Os04g0530400, Os04g0530400 protein in Oryza sativa

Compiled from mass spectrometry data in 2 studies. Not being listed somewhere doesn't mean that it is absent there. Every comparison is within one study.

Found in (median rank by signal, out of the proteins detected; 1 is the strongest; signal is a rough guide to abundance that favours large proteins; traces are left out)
* shoot	rank 2900 of 4300 (1 study)
* shoot (Oryza sativa with Rhizoctonia solani)	rank 3000 of 4300 (1 study)
* seed	rank 3600 of 6000 (1 study)